## Dal2-3xFLAG pull-down versus untagged control in fission yeast (Schizosaccharomyces pombe) at 150 mM NaCl

Dal2, annotated as a probable allantoicase (an enzyme of purine and allantoin breakdown), was tagged with a 3xFLAG epitope at its endogenous locus in fission yeast. It was included in a screen of predicted transcription factors. Cells grown in rich medium at 30°C were lysed, and anti-FLAG immunoprecipitates were compared with those from an untagged strain at a mild salt concentration, 150 mM NaCl. Proteins enriched over the untagged control are candidate interactors of the bait.

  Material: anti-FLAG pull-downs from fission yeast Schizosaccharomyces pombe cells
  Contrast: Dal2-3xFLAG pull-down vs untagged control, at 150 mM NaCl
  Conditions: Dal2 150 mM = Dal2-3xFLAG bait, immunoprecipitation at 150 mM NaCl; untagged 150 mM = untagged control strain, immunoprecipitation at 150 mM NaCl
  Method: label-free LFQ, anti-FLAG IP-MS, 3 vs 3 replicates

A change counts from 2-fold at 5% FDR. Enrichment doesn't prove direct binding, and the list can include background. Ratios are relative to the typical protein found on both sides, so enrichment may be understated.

Of 168 proteins tested, 2 were enriched.

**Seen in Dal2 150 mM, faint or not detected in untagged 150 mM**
Probable allantoicase (SPAC1F7.09c): 3/3 replicates; Transcriptional regulatory protein moc3 (moc3): 3/3 replicates.

The probable allantoicase is the tagged bait itself, and its recovery only in the tagged pull-downs confirms the capture worked. Another co-purifying protein is Moc3, a zinc-finger transcriptional regulator, which suggests that Dal2 associates with transcriptional machinery. Both were detected only in the tagged pull-downs, so their fold enrichment cannot be estimated.